# Proteins in extracellular vesicles captured by anion-exchange beads from human ovarian tumour ascites (rows 1–294 of 1764)

Ascites fluid collected during surgery for an ovarian mucinous borderline tumour was cleared by centrifugation, and extracellular vesicles were captured from 100 µl with strong anion-exchange magnetic beads (Mag-Net). Bound material was lysed on the beads, protein-precipitated and analysed by data-independent acquisition proteomics.

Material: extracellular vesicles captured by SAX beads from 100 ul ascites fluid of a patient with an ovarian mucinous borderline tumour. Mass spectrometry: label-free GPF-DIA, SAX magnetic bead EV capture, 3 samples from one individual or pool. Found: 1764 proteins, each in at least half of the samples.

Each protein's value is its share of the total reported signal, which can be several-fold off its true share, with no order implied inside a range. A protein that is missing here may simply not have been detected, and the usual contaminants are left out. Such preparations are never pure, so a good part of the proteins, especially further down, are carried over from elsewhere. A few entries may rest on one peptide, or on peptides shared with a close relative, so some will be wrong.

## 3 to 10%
- C4B Complement C4-B [P0C0L5]; usual location: secreted and synapse
- ITIH1 Inter-alpha-trypsin inhibitor heavy chain H1 [P19827]; usual location: secreted
- ITIH2 Inter-alpha-trypsin inhibitor heavy chain H2 [P19823]; usual location: secreted
- ITIH3 Inter-alpha-trypsin inhibitor heavy chain H3 [Q06033]; usual location: secreted
- LUM Lumican [P51884]; usual location: secreted and extracellular space
- VTN Vitronectin [P04004]; usual location: secreted and extracellular space

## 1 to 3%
- ALB Albumin [P02768]; usual location: secreted
- AMBP Protein AMBP [P02760]; usual location: secreted and endoplasmic reticulum
- APOA1 Apolipoprotein A-I [P02647]; usual location: secreted
- C4A Complement C4-A [P0C0L4]; usual location: secreted and synapse
- C9 Complement component C9 [P02748]; usual location: secreted and target cell membrane
- F2 Prothrombin [P00734]; usual location: secreted and extracellular space
- FGB Fibrinogen beta chain [P02675]; usual location: secreted
- FGG Fibrinogen gamma chain [P02679]; usual location: secreted
- HABP2 Factor VII-activating protease [Q14520]; usual location: secreted
- IGHG1 Immunoglobulin heavy constant gamma 1 [P01857]; usual location: secreted and cell membrane
- KNG1 Kininogen-1 [P01042]; usual location: secreted and extracellular space
- SERPINA1 Alpha-1-antitrypsin [P01009]; usual location: secreted and endoplasmic reticulum
- SERPING1 Plasma protease C1 inhibitor [P05155]; usual location: secreted

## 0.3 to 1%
- APOA2 Apolipoprotein A-II [P02652]; usual location: secreted
- APOA4 Apolipoprotein A-IV [P06727]; usual location: secreted
- ARF6 ADP-ribosylation factor 6 [P62330]; usual location: cytoplasm and cytosol
- C3 Complement C3 [P01024]; usual location: secreted and cell surface
- CLU Clusterin [P10909]; usual location: secreted and cytoplasm
- FGA Fibrinogen alpha chain [P02671]; usual location: secreted
- FN1 Fibronectin [P02751]; usual location: secreted and extracellular space
- GP1BA Platelet glycoprotein Ib alpha chain [P07359]; usual location: membrane
- HP Haptoglobin [P00738]; usual location: secreted
- HPX Hemopexin [P02790]; usual location: secreted
- IGHA1 Immunoglobulin heavy constant alpha 1 [P01876]; usual location: secreted and cell membrane
- IGKC Immunoglobulin kappa constant [P01834]; usual location: secreted and cell membrane
- LGALS3BP Galectin-3-binding protein [Q08380]; usual location: secreted and extracellular space
- PRG4 Proteoglycan 4 [Q92954]; usual location: secreted
- PROS1 Vitamin K-dependent protein S [P07225]; usual location: secreted
- SERPINA3 Alpha-1-antichymotrypsin [P01011]; usual location: secreted
- SERPIND1 Heparin cofactor 2 [P05546]
- TUBB Tubulin beta chain [P07437]; usual location: cytoplasm and cytoskeleton

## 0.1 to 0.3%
- ACTB/ACTG1 Actin, cytoplasmic 1 [P60709]; usual location: cytoplasm and cytoskeleton
- AEBP1 Adipocyte enhancer-binding protein 1 [Q8IUX7]; usual location: secreted and cytoplasm
- AGT Angiotensinogen [P01019]; usual location: secreted
- AHSG Alpha-2-HS-glycoprotein [P02765]; usual location: secreted
- APCS Serum amyloid P-component [P02743]; usual location: secreted
- APOC2 Apolipoprotein C-II [P02655]; usual location: secreted
- APOC3 Apolipoprotein C-III [P02656]; usual location: secreted
- APOE Apolipoprotein E [P02649]; usual location: secreted and extracellular space
- APOH Beta-2-glycoprotein 1 [P02749]; usual location: secreted
- C4BPA C4b-binding protein alpha chain [P04003]; usual location: secreted
- CLEC11A C-type lectin domain family 11 member A [Q9Y240]; usual location: cytoplasm and secreted
- COL12A1 Collagen alpha-1(XII) chain [Q99715]; usual location: secreted and extracellular space
- COL15A1 Collagen alpha-1(XV) chain [P39059]; usual location: secreted and extracellular space
- CP Ceruloplasmin [P00450]; usual location: secreted
- CRP C-reactive protein [P02741]; usual location: secreted
- DCN Decorin [P07585]; usual location: secreted and extracellular space
- DDX46 Probable ATP-dependent RNA helicase DDX46 [Q7L014]; usual location: nucleus and cajal body
- F10 Coagulation factor X [P00742]; usual location: secreted
- F5 Coagulation factor V [P12259]; usual location: secreted
- F9 Coagulation factor IX [P00740]; usual location: secreted
- FMOD Fibromodulin [Q06828]; usual location: secreted and extracellular space
- HSP90AA1 Heat shock protein HSP 90-alpha [P07900]; usual location: nucleus and cytoplasm
- HSP90AB1 Heat shock protein HSP 90-beta [P08238]; usual location: cytoplasm and melanosome
- HSPG2 Basement membrane-specific heparan sulfate proteoglycan core protein [P98160]; usual location: secreted and extracellular space
- IGHG2 Immunoglobulin heavy constant gamma 2 [P01859]; usual location: secreted and cell membrane
- IGHM Immunoglobulin heavy constant mu [P01871]; usual location: secreted and cell membrane
- IGLC7 Immunoglobulin lambda constant 7 [A0M8Q6]; usual location: secreted and cell membrane
- IGLL5 Immunoglobulin lambda-like polypeptide 5 [B9A064]; usual location: secreted
- ITIH4 Inter-alpha-trypsin inhibitor heavy chain H4 [Q14624]; usual location: secreted
- LBP Lipopolysaccharide-binding protein [P18428]; usual location: secreted and cytoplasmic granule membrane
- LRG1 Leucine-rich alpha-2-glycoprotein [P02750]; usual location: secreted
- MUC5B Mucin-5B [Q9HC84]; usual location: secreted
- MXRA5 Matrix-remodeling-associated protein 5 [Q9NR99]; usual location: secreted
- PLTP Phospholipid transfer protein [P55058]; usual location: secreted and nucleus
- PROZ Vitamin K-dependent protein Z [P22891]; usual location: secreted
- SELENOP Selenoprotein P [P49908]; usual location: secreted
- SERPINC1 Antithrombin-III [P01008]; usual location: secreted and extracellular space
- SERPINF2 Alpha-2-antiplasmin [P08697]; usual location: secreted
- SPP1 Osteopontin [P10451]; usual location: secreted
- TF Serotransferrin [P02787]; usual location: secreted
- TGFBI Transforming growth factor-beta-induced protein ig-h3 [Q15582]; usual location: secreted and extracellular space
- TUBA1C Tubulin alpha-1C chain [Q9BQE3]; usual location: cytoplasm and cytoskeleton
- VCAN Versican core protein [P13611]; usual location: secreted and extracellular space

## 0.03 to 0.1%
- A1BG Alpha-1B-glycoprotein [P04217]; usual location: secreted
- A2M Alpha-2-macroglobulin [P01023]; usual location: secreted
- ABI3BP Target of Nesh-SH3 [Q7Z7G0]; usual location: secreted
- AFM Afamin [P43652]; usual location: secreted
- AGRN Agrin [O00468]; usual location: secreted and extracellular space
- ANXA2 Annexin A2 [P07355]; usual location: secreted and extracellular space
- APOB Apolipoprotein B-100 [P04114]; usual location: cytoplasm and secreted
- APOD Apolipoprotein D [P05090]; usual location: secreted
- APOL1 Apolipoprotein L1 [O14791]; usual location: secreted
- APOM Apolipoprotein M [O95445]; usual location: secreted
- AZGP1 Zinc-alpha-2-glycoprotein [P25311]; usual location: secreted
- BGN Biglycan [P21810]; usual location: secreted and extracellular space
- BPIFA1 BPI fold-containing family A member 1 [Q9NP55]; usual location: secreted
- C1R Complement C1r subcomponent [P00736]; usual location: secreted and cell surface
- C1S Complement C1s subcomponent [P09871]; usual location: secreted and cell surface
- C4BPB C4b-binding protein beta chain [P20851]; usual location: secreted
- C5 Complement C5 [P01031]; usual location: secreted and target cell membrane
- C7 Complement component C7 [P10643]; usual location: secreted and target cell membrane
- C8G Complement component C8 gamma chain [P07360]; usual location: secreted and target cell membrane
- CALR Calreticulin [P27797]; usual location: endoplasmic reticulum and cytoplasm
- CAND1 Cullin-associated NEDD8-dissociated protein 1 [Q86VP6]; usual location: cytoplasm and nucleus
- CD14 Monocyte differentiation antigen CD14 [P08571]; usual location: cell membrane and secreted
- CD248 Endosialin [Q9HCU0]; usual location: membrane
- CD44 CD44 antigen [P16070]; usual location: cell membrane and cell projection
- CFB Complement factor B [P00751]; usual location: secreted and cell surface
- CLIC1 Chloride intracellular channel protein 1 [O00299]; usual location: nucleus and cytoplasm
- CLPX ATP-dependent clpX-like chaperone, mitochondrial [O76031]; usual location: mitochondrion
- COL14A1 Collagen alpha-1(XIV) chain [Q05707]; usual location: secreted and extracellular space
- COL18A1 Collagen alpha-1(XVIII) chain [P39060]; usual location: secreted and extracellular space
- COL5A1 Collagen alpha-1(V) chain [P20908]; usual location: secreted and extracellular space
- COL5A2 Collagen alpha-2(V) chain [P05997]; usual location: secreted and extracellular space
- COL6A1 Collagen alpha-1(VI) chain [P12109]; usual location: secreted and extracellular space
- COL6A3 Collagen alpha-3(VI) chain [P12111]; usual location: secreted and extracellular space
- CPB2 Carboxypeptidase B2 [Q96IY4]; usual location: secreted
- CPN2 Carboxypeptidase N subunit 2 [P22792]; usual location: secreted
- CSPG4 Chondroitin sulfate proteoglycan 4 [Q6UVK1]; usual location: cell membrane and apical cell membrane
- DKK3 Dickkopf-related protein 3 [Q9UBP4]; usual location: secreted
- ECM1 Extracellular matrix protein 1 [Q16610]; usual location: secreted and extracellular space
- EEF1A1 Elongation factor 1-alpha 1 [P68104]; usual location: cytoplasm and nucleus
- EZR Ezrin [P15311]; usual location: apical cell membrane and cell projection
- FBLN1 Fibulin-1 [P23142]; usual location: secreted and extracellular space
- FNDC1 Fibronectin type III domain-containing protein 1 [Q4ZHG4]; usual location: secreted
- GAPDH Glyceraldehyde-3-phosphate dehydrogenase [P04406]; usual location: cytoplasm and cytosol
- GC Vitamin D-binding protein [P02774]; usual location: secreted
- GOLM1 Golgi membrane protein 1 [Q8NBJ4]; usual location: Golgi
- GSN Gelsolin [P06396]; usual location: cytoplasm and cytoskeleton
- H2BC12/H2BC5/H2BC4/… Histone H2B type 1-K [O60814]; usual location: nucleus and chromosome
- H3C1/H3-3A/H3-4/… Histone H3.1 [P68431]; usual location: nucleus and chromosome
- H4C1 Histone H4 [P62805]; usual location: nucleus and chromosome
- HNRNPU Heterogeneous nuclear ribonucleoprotein U [Q00839]; usual location: nucleus and chromosome
- HRG Histidine-rich glycoprotein [P04196]; usual location: secreted
- HSP90B1 Endoplasmin [P14625]; usual location: endoplasmic reticulum and sarcoplasmic reticulum lumen
- HYDIN Hydrocephalus-inducing protein homolog [Q4G0P3]; usual location: cell projection and cilium
- IGFALS Insulin-like growth factor-binding protein complex acid labile subunit [P35858]; usual location: secreted and extracellular space
- IGHG4 Immunoglobulin heavy constant gamma 4 [P01861]; usual location: secreted and cell membrane
- IGHV3-74 Immunoglobulin heavy variable 3-74 [A0A0B4J1X5]; usual location: secreted and cell membrane
- IGHV6-1 Immunoglobulin heavy variable 6-1 [A0A0B4J1U7]; usual location: secreted and cell membrane
- IGKV1-27 Immunoglobulin kappa variable 1-27 [A0A075B6S5]; usual location: secreted and cell membrane
- IGKV1-5 Immunoglobulin kappa variable 1-5 [P01602]; usual location: secreted and cell membrane
- IGKV1D-33/IGKV1-33 Immunoglobulin kappa variable 1D-33 [P01593]; usual location: secreted and cell membrane
- IGKV2-28/IGKV2D-28 Immunoglobulin kappa variable 2-28 [A0A075B6P5]; usual location: secreted and cell membrane
- IGKV3-15 Immunoglobulin kappa variable 3-15 [P01624]; usual location: secreted and cell membrane
- IGKV3-20 Immunoglobulin kappa variable 3-20 [P01619]; usual location: secreted and cell membrane
- IGKV3D-11/IGKV3-11 Immunoglobulin kappa variable 3D-11 [A0A0A0MRZ8]; usual location: secreted and cell membrane
- IGLC3 Immunoglobulin lambda constant 3 [P0DOY3]; usual location: secreted and cell membrane
- IGLV1-47 Immunoglobulin lambda variable 1-47 [P01700]; usual location: secreted and cell membrane
- IGLV3-21 Immunoglobulin lambda variable 3-21 [P80748]; usual location: secreted and cell membrane
- IGLV3-25 Immunoglobulin lambda variable 3-25 [P01717]; usual location: secreted and cell membrane
- JCHAIN Immunoglobulin J chain [P01591]; usual location: secreted
- LAMA4 Laminin subunit alpha-4 [Q16363]; usual location: secreted and extracellular space
- LAMB1 Laminin subunit beta-1 [P07942]; usual location: secreted and extracellular space
- LAMC1 Laminin subunit gamma-1 [P11047]; usual location: secreted and extracellular space
- LCAT Phosphatidylcholine-sterol acyltransferase [P04180]; usual location: secreted
- LPA Apolipoprotein(a) [P08519]
- LRRN4 Leucine-rich repeat neuronal protein 4 [Q8WUT4]; usual location: membrane
- LTBP2 Latent-transforming growth factor beta-binding protein 2 [Q14767]; usual location: secreted and extracellular space
- LYVE1 Lymphatic vessel endothelial hyaluronic acid receptor 1 [Q9Y5Y7]; usual location: cell membrane
- MGP Matrix Gla protein [P08493]; usual location: secreted
- NBL1 Neuroblastoma suppressor of tumorigenicity 1 [P41271]; usual location: secreted
- NCAM1 Neural cell adhesion molecule 1 [P13591]; usual location: cell membrane and secreted
- NID1 Nidogen-1 [P14543]; usual location: secreted and extracellular space
- NID2 Nidogen-2 [Q14112]; usual location: secreted and extracellular space
- OGN Mimecan [P20774]; usual location: secreted and extracellular space
- OMD Osteomodulin [Q99983]; usual location: secreted and extracellular space
- ORM1 Alpha-1-acid glycoprotein 1 [P02763]; usual location: secreted
- P4HB Protein disulfide-isomerase [P07237]; usual location: endoplasmic reticulum and melanosome
- PARP10 Protein mono-ADP-ribosyltransferase PARP10 [Q53GL7]; usual location: nucleus and nucleolus
- PDIA4 Protein disulfide-isomerase A4 [P13667]; usual location: endoplasmic reticulum and melanosome
- PKM Pyruvate kinase PKM [P14618]; usual location: cytoplasm and nucleus
- PLG Plasminogen [P00747]; usual location: secreted
- PODXL Podocalyxin [O00592]; usual location: apical cell membrane and cell projection
- PON1 Serum paraoxonase/arylesterase 1 [P27169]; usual location: secreted and extracellular space
- PON3 Serum paraoxonase/lactonase 3 [Q15166]; usual location: secreted and extracellular space
- POSTN Periostin [Q15063]; usual location: Golgi and secreted
- PRKCSH Glucosidase 2 subunit beta [P14314]; usual location: endoplasmic reticulum
- PROC Vitamin K-dependent protein C [P04070]; usual location: secreted and Golgi
- PSMB1 Proteasome subunit beta type-1 [P20618]; usual location: cytoplasm and nucleus
- PSMB2 Proteasome subunit beta type-2 [P49721]; usual location: cytoplasm and nucleus
- PSMB4 Proteasome subunit beta type-4 [P28070]; usual location: cytoplasm and nucleus
- PTGDS Prostaglandin-H2 D-isomerase [P41222]; usual location: rough endoplasmic reticulum and nucleus
- PTGES3 Prostaglandin E synthase 3 [Q15185]; usual location: cytoplasm
- QSOX1 Sulfhydryl oxidase 1 [O00391]; usual location: Golgi and secreted
- RAB11B Ras-related protein Rab-11B [Q15907]; usual location: recycling endosome membrane and cytoplasmic vesicle
- RARRES1 Retinoic acid receptor responder protein 1 [P49788]; usual location: membrane and secreted
- RPL22 Large ribosomal subunit protein eL22 [P35268]; usual location: cytoplasm
- RPL4 Large ribosomal subunit protein uL4 [P36578]; usual location: cytoplasm
- RPS9 Small ribosomal subunit protein uS4 [P46781]; usual location: cytoplasm and nucleus
- SAA1 Serum amyloid A-1 protein [P0DJI8]; usual location: secreted
- SAA4 Serum amyloid A-4 protein [P35542]; usual location: secreted
- SDC1 Syndecan-1 [P18827]; usual location: membrane and secreted
- SERPINA10 Protein Z-dependent protease inhibitor [Q9UK55]; usual location: secreted
- SERPINA4 Kallistatin [P29622]; usual location: secreted
- SERPINE1 Plasminogen activator inhibitor 1 [P05121]; usual location: secreted
- SOD3 Extracellular superoxide dismutase [Cu-Zn] [P08294]; usual location: secreted and extracellular space
- SPARC SPARC [P09486]; usual location: secreted and extracellular space
- SPARCL1 SPARC-like protein 1 [Q14515]; usual location: secreted and extracellular space
- SPP2 Secreted phosphoprotein 24 [Q13103]; usual location: secreted
- SUSD5 Sushi domain-containing protein 5 [O60279]; usual location: membrane
- SVEP1 Sushi, von Willebrand factor type A, EGF and pentraxin domain-containing protein 1 [Q4LDE5]; usual location: secreted and nucleus
- THBS1 Thrombospondin-1 [P07996]; usual location: secreted and cell surface
- THBS2 Thrombospondin-2 [P35442]
- THBS4 Thrombospondin-4 [P35443]; usual location: endoplasmic reticulum and sarcoplasmic reticulum
- TNXB Tenascin-X [P22105]; usual location: secreted and extracellular space
- TRAP1 Heat shock protein 75 kDa, mitochondrial [Q12931]; usual location: mitochondrion
- TTR Transthyretin [P02766]; usual location: secreted and cytoplasm
- TUBB4B Tubulin beta-4B chain [P68371]; usual location: cytoplasm and cytoskeleton
- UBB/UBC/RPS27A/… Polyubiquitin-B [P0CG47]; usual location: cytoplasm and nucleus
- VIM Vimentin [P08670]; usual location: cytoplasm and cytoskeleton
- VWF von Willebrand factor [P04275]; usual location: secreted and extracellular space
- YWHAE 14-3-3 protein epsilon [P62258]; usual location: nucleus and cytoplasm
- YWHAZ 14-3-3 protein zeta/delta [P63104]; usual location: cytoplasm and melanosome

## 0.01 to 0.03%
- ALDOA Fructose-bisphosphate aldolase A [P04075]; usual location: cytoplasm and myofibril
- ANP32A Acidic leucine-rich nuclear phosphoprotein 32 family member A [P39687]; usual location: nucleus and cytoplasm
- ANP32B Acidic leucine-rich nuclear phosphoprotein 32 family member B [Q92688]; usual location: nucleus and cytoplasm
- ANXA5 Annexin A5 [P08758]
- ARCN1 Coatomer subunit delta [P48444]; usual location: cytoplasm and Golgi
- BTF3L4 Transcription factor BTF3 homolog 4 [Q96K17]
- CAPZA1 F-actin-capping protein subunit alpha-1 [P52907]; usual location: cytoplasm and cytoskeleton
- CD9 CD9 antigen [P21926]; usual location: cell membrane and membrane
- CETP Cholesteryl ester transfer protein [P11597]; usual location: secreted
- CFH Complement factor H [P08603]; usual location: secreted
- CHGA Chromogranin-A [P10645]; usual location: secreted and cytoplasmic vesicle
- COL6A2 Collagen alpha-2(VI) chain [P12110]; usual location: secreted and extracellular space
- COPA Coatomer subunit alpha [P53621]; usual location: cytoplasm and Golgi
- CSF1 Macrophage colony-stimulating factor 1 [P09603]; usual location: cell membrane and secreted
- DPT Dermatopontin [Q07507]; usual location: secreted and extracellular space
- ECM2 Extracellular matrix protein 2 [O94769]; usual location: secreted and extracellular space
- EEF1B2 Elongation factor 1-beta [P24534]
- EEF1D Elongation factor 1-delta [P29692]; usual location: nucleus
- EIF4A1 Eukaryotic initiation factor 4A-I [P60842]; usual location: cytoplasm and perinuclear region
- EIF5A Eukaryotic translation initiation factor 5A-1 [P63241]; usual location: cytoplasm and nucleus
- EIF5B Eukaryotic translation initiation factor 5B [O60841]; usual location: cytoplasm
- ENO1 Alpha-enolase [P06733]; usual location: cytoplasm and cell membrane
- GAS6 Growth arrest-specific protein 6 [Q14393]; usual location: secreted
- GNAI2 Guanine nucleotide-binding protein G(i) subunit alpha-2 [P04899]; usual location: cytoplasm and cytoskeleton
- GNB2 Guanine nucleotide-binding protein G(I)/G(S)/G(T) subunit beta-2 [P62879]; usual location: cytoplasm and perinuclear region
- GPC1 Glypican-1 [P35052]; usual location: cell membrane and endosome
- GPX3 Glutathione peroxidase 3 [P22352]; usual location: secreted
- GSTP1 Glutathione S-transferase P [P09211]; usual location: cytoplasm and mitochondrion
- H2AC11/H2AC20/H2AC18/… Histone H2A type 1 [P0C0S8]; usual location: nucleus and chromosome
- HBB Hemoglobin subunit beta [P68871]
- HMGB1 High mobility group protein B1 [P09429]; usual location: nucleus and chromosome
- HNRNPC Heterogeneous nuclear ribonucleoproteins C1/C2 [P07910]; usual location: nucleus
- HSPA5 Endoplasmic reticulum chaperone BiP [P11021]; usual location: endoplasmic reticulum and melanosome
- HSPA8 Heat shock cognate 71 kDa protein [P11142]; usual location: cytoplasm and melanosome
- IGHV3-30/IGHV3-30-5 Immunoglobulin heavy variable 3-30 [P01768]; usual location: secreted and cell membrane
- IGKV4-1 Immunoglobulin kappa variable 4-1 [P06312]; usual location: secreted and cell membrane
- IGLL1 Immunoglobulin lambda-like polypeptide 1 [P15814]; usual location: endoplasmic reticulum and secreted
- KLKB1 Plasma kallikrein [P03952]; usual location: secreted
- LAMA2 Laminin subunit alpha-2 [P24043]; usual location: secreted and extracellular space
- LDHA L-lactate dehydrogenase A chain [P00338]; usual location: cytoplasm
- LGALS1 Galectin-1 [P09382]; usual location: secreted and extracellular space
- MAN1A1 Mannosyl-oligosaccharide 1,2-alpha-mannosidase IA [P33908]; usual location: Golgi
- NCL Nucleolin [P19338]; usual location: nucleus and nucleolus
- NPM1 Nucleophosmin [P06748]; usual location: nucleus and nucleolus
- NRP1 Neuropilin-1 [O14786]; usual location: secreted and mitochondrion
- NRP2 Neuropilin-2 [O60462]; usual location: membrane and secreted
- OAF Out at first protein homolog [Q86UD1]
- OLFML2B Olfactomedin-like protein 2B [Q68BL8]; usual location: secreted
- ORM2 Alpha-1-acid glycoprotein 2 [P19652]; usual location: secreted
- PFN1 Profilin-1 [P07737]; usual location: cytoplasm and cytoskeleton
- PGK1 Phosphoglycerate kinase 1 [P00558]; usual location: cytoplasm and cytosol
- PGLYRP2 N-acetylmuramoyl-L-alanine amidase [Q96PD5]; usual location: secreted and membrane
- PSMA2 Proteasome subunit alpha type-2 [P25787]; usual location: cytoplasm and nucleus
- PSMA3 Proteasome subunit alpha type-3 [P25788]; usual location: cytoplasm and nucleus
- PSMA6 Proteasome subunit alpha type-6 [P60900]; usual location: cytoplasm and nucleus
- PSMA7 Proteasome subunit alpha type-7 [O14818]; usual location: cytoplasm and nucleus
- RAB8A Ras-related protein Rab-8A [P61006]; usual location: cell membrane and Golgi
- RAP1B Ras-related protein Rap-1b [P61224]; usual location: cell membrane and cytoplasm
- RBP4 Retinol-binding protein 4 [P02753]; usual location: secreted
- RPL10 Large ribosomal subunit protein uL16 [P27635]; usual location: cytoplasm
- RPL12 Large ribosomal subunit protein uL11 [P30050]; usual location: cytoplasm
- RPL27 Large ribosomal subunit protein eL27 [P61353]; usual location: cytoplasm and cytosol
- RPL27A Large ribosomal subunit protein uL15 [P46776]; usual location: cytoplasm
- RPL8 Large ribosomal subunit protein uL2 [P62917]; usual location: cytoplasm
- RPLP0 Large ribosomal subunit protein uL10 [P05388]; usual location: nucleus and cytoplasm
- RPLP2 Large ribosomal subunit protein P2 [P05387]
- RPS16 Small ribosomal subunit protein uS9 [P62249]; usual location: cytoplasm and nucleus
- RPS18 Small ribosomal subunit protein uS13 [P62269]; usual location: cytoplasm
- S100A9 Protein S100-A9 [P06702]; usual location: secreted and cytoplasm
- SDCBP Syntenin-1 [O00560]; usual location: cell junction and focal adhesion
- SELL L-selectin [P14151]; usual location: cell membrane
- SRGN Serglycin [P10124]; usual location: cytoplasmic granule and cytolytic granule
- SRPX Sushi repeat-containing protein SRPX [P78539]; usual location: cell surface
- SSC5D Soluble scavenger receptor cysteine-rich domain-containing protein SSC5D [A1L4H1]; usual location: secreted and cytoplasm
- ST13 Hsc70-interacting protein [P50502]; usual location: cytoplasm
- THBS3 Thrombospondin-3 [P49746]
- TNC Tenascin [P24821]; usual location: secreted and extracellular space
- TUBA4A Tubulin alpha-4A chain [P68366]; usual location: cytoplasm and cytoskeleton
- VCP Transitional endoplasmic reticulum ATPase [P55072]; usual location: cytoplasm and cytosol
- VSIG4 V-set and immunoglobulin domain-containing protein 4 [Q9Y279]; usual location: membrane
- YWHAB 14-3-3 protein beta/alpha [P31946]; usual location: cytoplasm and melanosome
- YWHAG 14-3-3 protein gamma [P61981]; usual location: cytoplasm and cytosol
- YWHAQ 14-3-3 protein theta [P27348]; usual location: cytoplasm

Abundant plasma proteins such as complement C4, inter-alpha-trypsin inhibitor heavy chains, vitronectin, fibrinogen and apolipoproteins lead the list, reflecting co-capture of soluble and corona proteins alongside vesicles. Vesicle-associated cytoplasmic proteins such as ARF6, tubulins, actin and HSP90 also appear among the more intense rows. The material comes from a single donor.